== Homocysteine S-methyltransferase 2 (SAM4), Saccharomyces cerevisiae ==

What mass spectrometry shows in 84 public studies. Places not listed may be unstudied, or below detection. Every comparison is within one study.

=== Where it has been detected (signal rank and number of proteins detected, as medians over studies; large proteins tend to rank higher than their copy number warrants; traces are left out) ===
  cultured cells — no. 670 of 3200 (75 studies, middle half 460 to 960)
  meiotic cells — no. 960 of 2600 (1 study)
  colonies — no. 1000 of 2500 (1 study)

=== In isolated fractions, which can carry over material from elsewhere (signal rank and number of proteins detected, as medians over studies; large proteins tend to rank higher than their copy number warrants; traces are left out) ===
  cultured cells, nucleus — no. 180 of 3300 (1 study)
  cultured cells, soluble fraction — no. 330 of 2700 (3 studies, 210 to 330)
  cultured cells, cytosol — no. 410 of 2600 (1 study)

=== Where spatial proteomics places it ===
  cytosol — yeast cells

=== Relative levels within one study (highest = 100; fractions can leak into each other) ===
  fractions of cultured cells: whole 100, crude membranes 16, ER membranes, Rtn1 immunoisolation 8, carbonate-washed membranes 7
  fractions of cultured cells: cytosol 100, 3,000 g pellet 25, 1,000 g pellet 21, 6,000 g pellet 20, down to 78,000 g pellet 2

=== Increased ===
  Saccharomyces cerevisiae P1 strain colonies grown 4 days on GMA medium | whi2 deletion vs wild type | 1.8-fold (n=3)
  Saccharomyces cerevisiae P1 strain colonies grown 4 days on GMA medium | psr1 psr2 double deletion vs wild type | 1.8-fold (n=3)
  Saccharomyces cerevisiae cells | 37 °C for 60 min vs 25 °C, Hsf1-depleted Msn2/4-deleted cells | 2-fold (n=3)
  Saccharomyces cerevisiae cells | Hsf1 depletion with Msn2/Msn4 deletion vs wild type, at 37 °C for 60 min | 3.1-fold (n=3)
  Saccharomyces cerevisiae W303-derived yeast cells | pho81 deletion vs wild type, both under phosphate starvation | 1.7-fold (n=3)
  Saccharomyces cerevisiae W303-derived yeast cells | atg13 pho81 double deletion vs wild type, both under phosphate starvation | 1.7-fold (n=3)
  clarified lysate of Saccharomyces cerevisiae BY4742 cells from log-phase culture | desiccated and rehydrated soluble fraction vs total lysate | 1.6-fold (n=3)
  haploid Saccharomyces cerevisiae cells grown in SCD medium | prior heat shock vs no heat shock, 1 h glucose starvation | 1.6-fold (n=4)
  mitochondria isolated from Saccharomyces cerevisiae YPH499 cells | 37 °C vs 23 °C in wild type | 2-fold (n=4)

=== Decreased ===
  wild-type Saccharomyces cerevisiae cells grown in SCD medium | tunicamycin (4 h) vs untreated | 2-fold (n=4)
  glucose-limited chemostat cultures of Saccharomyces cerevisiae CEN.PK113-7D | two-compartment scale-down system with glucose gradients vs single well-mixed chemostat | 1.5-fold (n=18)
  sucrose gradient fractions of formaldehyde-crosslinked cytoplasmic extracts from Saccharomyces cerevisiae BY4741 cells | 0.45 mM H2O2 (15 min) vs untreated, monosome fraction | 2.5-fold (n=4)
  sucrose gradient fractions of formaldehyde-crosslinked cytoplasmic extracts from Saccharomyces cerevisiae BY4741 cells | 10 mM 3-AT (15 min) vs untreated, monosome fraction | 2-fold (n=4)
  Saccharomyces cerevisiae cells | ethanol vs glucose as carbon source, wild type | 3.5-fold (n=4)

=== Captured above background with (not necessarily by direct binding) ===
  streptavidin pull-downs of desthiobiotin-labeled proteins from Saccharomyces cerevisiae cells | DestniID-Odc1 proximity labeling vs empty-vector control | quantified only in DestniID-Odc1 (n=3)

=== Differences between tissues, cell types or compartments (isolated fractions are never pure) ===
  Saccharomyces cerevisiae cells expressing Elo3 bait grown in SCD complete medium | Elo3-isolated ER membranes vs whole cell lysate | 1.9-fold lower (n=3)
  Saccharomyces cerevisiae cells expressing Rtn1 bait grown in SCD complete medium | Rtn1-isolated ER membranes vs whole cell lysate | 1.7-fold lower (n=3)